Title: Proteome of vehicle-treated lumbar dorsal root ganglia from adult male mice (1 to 356 of 5347)

Lumbar dorsal root ganglia were dissected from adult male C57BL/6 mice, kept briefly in culture medium and exposed to vehicle only, serving as the untreated reference in a study of stem cell factor signalling. Dorsal root ganglia hold the cell bodies of sensory neurons together with satellite glia, myelinating Schwann cells, connective tissue and blood vessels.

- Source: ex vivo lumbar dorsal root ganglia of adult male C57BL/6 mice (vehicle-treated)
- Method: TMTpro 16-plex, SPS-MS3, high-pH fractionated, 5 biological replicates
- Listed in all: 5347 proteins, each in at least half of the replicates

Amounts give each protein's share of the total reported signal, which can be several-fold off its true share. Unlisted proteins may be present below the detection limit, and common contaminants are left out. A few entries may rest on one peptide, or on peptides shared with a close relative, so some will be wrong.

rank,gene_name,abundance (ppm)
1,Prx,11000
2,Mpz,9900
3,Mbp,9300
4,Actb,8000
5,Nefm,7800
6,Nefl,7700
7,Sptan1,6800
8,Plec,6700
9,Dync1h1,6200
10,Tuba1a,5800
11,Sptbn1,5700
12,Map1b,4700
13,Hsp90ab1,4100
14,Atp5f1a,3900
15,Cnp,3800
16,Atp5f1b,3600
17,Atp1a2,3500
18,Hspa8,3400
19,Prph,3300
20,Cltc,3200
21,Dst,2800
22,Mdh2,2600
23,Ppia,2600
24,Aco2,2500
25,Slc25a4,2500
26,Plp1,2400
27,Epb41l2,2400
28,Dpysl2,2400
29,Ywhae,2300
30,Psap,2300
31,Tubb5,2300
32,Flnb,2200
33,Atp1a1,2200
34,Nefh,2200
35,Map1a,2200
36,Vdac1,2100
37,Tln1,2100
38,Itgb4,2000
39,Vim,2000
40,Eef1a1,1900
41,Tpm1,1900
42,Pkm,1800
43,Vcl,1800
44,H1-2,1800
45,Eprs1,1800
46,Hsp90b1,1700
47,Hadha,1700
48,Map4,1700
49,Hspa5,1700
50,Cd9,1600
51,Fasn,1600
52,Myh4,1600
53,Pygb,1600
54,Vat1l,1600
55,Calr,1600
56,Myh9,1500
57,Pdia3,1500
58,Lmna,1500
59,Vcp,1500
60,Immt,1400
61,Itpr3,1400
62,Rrbp1,1400
63,Ogdh,1400
64,P4hb,1400
65,Hk1,1300
66,Hsp90aa1,1300
67,Atp1b1,1300
68,Acly,1300
69,Flna,1300
70,Atp1a3,1300
71,Gnb1,1300
72,Ckap5,1300
73,Aldoa,1300
74,Tcp1,1200
75,Akap12,1200
76,Actn2,1200
77,Pdia4,1200
78,Eno1,1200
79,H2bc3,1200
80,Sucla2,1200
81,Tpm2,1200
82,Glg1,1100
83,Ckb,1100
84,Sptb,1100
85,Ywhaz,1100
86,Itga6,1100
87,Ktn1,1100
88,Anxa2,1100
89,Rps27a,1100
90,Ncam1,1100
91,Rpn1,1100
92,Eea1,1100
93,Got2,1100
94,Col14a1,1100
95,Tln2,1100
96,Anxa6,1100
97,Rpl5,1100
98,Cct2,1100
99,Cct7,1100
100,Hspd1,1100
101,Kif5b,1100
102,Canx,1100
103,Ywhag,1100
104,Lrpprc,1100
105,Cat,1100
106,Mybpc2,1000
107,Uggt1,1000
108,Glud1,1000
109,Stxbp1,1000
110,Cand1,1000
111,Cct6a,1000
112,Cct8,1000
113,Gapdh,1000
114,Opa1,1000
115,Lrp1,1000
116,Pgk1,1000
117,Ddah1,1000
118,Uchl1,1000
119,Uba1,990
120,Gnai2,990
121,Iqgap1,990
122,Ank3,980
123,Bcap31,980
124,Iars1,980
125,Cct5,970
126,Ctsd,970
127,Nes,970
128,Eef2,960
129,Vwa5a,960
130,Epb41l3,950
131,Lamc1,950
132,Ckm,950
133,Ganab,950
134,Atp5pb,940
135,Ldhb,940
136,Col12a1,930
137,Hspa12a,930
138,Bcas1,930
139,Lama2,920
140,Acadvl,920
141,Rars1,920
142,Stip1,910
143,Cs,900
144,Acaa2,900
145,Ndufs1,900
146,Rtn1,900
147,Rpl4,900
148,Rtn4,890
149,Eif4g1,890
150,Aldh2,880
151,Tkt,880
152,Sdha,870
153,Lars1,870
154,Pygm,860
155,Map6,860
156,Tppp3,860
157,Dars1,860
158,Pfkp,860
159,Hdlbp,850
160,Fh,840
161,Pls3,840
162,Msn,840
163,Rap1gds1,840
164,Eef1g,830
165,Uqcrc2,830
166,Acadl,830
167,Glod4,830
168,Sod2,820
169,Hyou1,820
170,Prdx1,820
171,Rab1a,820
172,Acta1,820
173,Ank2,810
174,Abcb1a,810
175,Actn4,810
176,Atp2a2,810
177,Mvp,810
178,Atp5f1c,810
179,Avil,800
180,Stmn1,800
181,Myom1,800
182,Usp9x,800
183,Sncg,800
184,Dcn,800
185,Hnrnpa2b1,800
186,Slc25a12,800
187,Dnm1,790
188,Fdps,790
189,Srl,790
190,Acaca,790
191,Cfl1,780
192,Dctn1,780
193,Hspa4,780
194,Ywhah,780
195,Hsph1,780
196,Huwe1,780
197,Gdi2,780
198,Slc12a2,770
199,Dock7,770
200,Casq1,770
201,Rps9,770
202,Rpn2,770
203,Ap2b1,770
204,Atp2b2,760
205,Cryab,760
206,Nomo1,760
207,Dpysl3,750
208,Ryr1,750
209,Atp6v1a,750
210,Ndrg1,740
211,Copa,740
212,Calm2,740
213,Tuba4a,740
214,Rpl3,730
215,Snrnp200,730
216,Ubr4,730
217,Hspa9,730
218,Ckap4,730
219,Kif21a,730
220,Pfkm,730
221,Capn2,730
222,Uso1,730
223,Macf1,730
224,Cct4,720
225,Eif3a,720
226,Nsf,710
227,Acad9,710
228,Myo5a,710
229,Lmnb1,710
230,Copb1,710
231,Map2,710
232,Yars1,710
233,Tubb4b,700
234,Myh10,700
235,Napa,700
236,Dld,700
237,Rack1,700
238,Rps10,700
239,Slc25a3,700
240,Tpi1,690
241,Rps2,690
242,Spta1,690
243,Atp1b3,690
244,Numa1,690
245,Hadhb,690
246,Cct3,690
247,Npepps,680
248,Add2,680
249,Atp5pd,680
250,Synm,680
251,Anxa5,680
252,Metap2,680
253,Idh3a,680
254,Vdac2,670
255,Eif3b,670
256,Ctnna3,670
257,Slc16a1,670
258,Acat1,670
259,Mia3,670
260,Pals2,670
261,Myo18a,670
262,Cycs,670
263,Ldha,660
264,Rab7a,660
265,Tjp2,660
266,Farsb,660
267,Ap2a1,660
268,Hsd17b4,650
269,Ivd,650
270,Ncl,650
271,Tf,650
272,Aldh6a1,640
273,Klc1,640
274,Calu,640
275,Mapt,640
276,Rap1b,640
277,Syncrip,640
278,Itgb1,640
279,Kif1a,640
280,Tpp2,640
281,Maoa,640
282,Lum,640
283,Prdx5,630
284,Rps8,630
285,Myh14,630
286,Myo1c,630
287,Bag3,630
288,Lamb1,630
289,Ctnna1,630
290,Etfdh,630
291,Septin9,630
292,Pdhb,630
293,Pitrm1,630
294,Itgav,620
295,Gdi1,620
296,Prpf8,620
297,Acsl6,620
298,Fscn1,620
299,Synj1,620
300,Eno3,620
301,Gcn1,610
302,Pebp1,610
303,Psmd1,610
304,Iars2,610
305,Pabpc1,610
306,Tubb3,610
307,Vars1,610
308,Hspg2,610
309,Suclg1,600
310,Idh2,600
311,Dctn2,600
312,Rplp0,600
313,Skp1,590
314,Hnrnpk,590
315,Cyb5r3,590
316,Drp2,590
317,Tufm,590
318,Clip2,590
319,Pgam1,590
320,Pc,580
321,Cp,580
322,Rps3a,580
323,Cadps,580
324,H1-4,580
325,Cdc42,580
326,Lrrc59,580
327,Ndufv1,580
328,Gls,580
329,Snd1,570
330,Susd2,570
331,Pmp2,570
332,Nacad,570
333,Capn1,570
334,Nid1,570
335,Cavin1,570
336,Scp2,570
337,Idh1,570
338,Map7d2,570
339,Rpl10a,560
340,Eif3c,560
341,Ehd1,560
342,Dpysl5,560
343,Rps3,560
344,Gpd2,560
345,Septin7,560
346,Ddx3x,560
347,Tnnc2,560
348,Tpr,560
349,Fmnl2,550
350,Rufy3,550
351,Rhoa,550
352,Ipo5,550
353,Endod1,550
354,Cpne6,550
355,Fkbp4,550
356,Psmd3,550

Myelin proteins (periaxin, myelin protein P0, myelin basic protein) rank at the very top, with CNP and PLP1 also abundant, reflecting the many myelinated axons and Schwann cells in the ganglion and its nerve roots. Neurofilament light, medium and heavy chains and peripherin mark the sensory neurons themselves.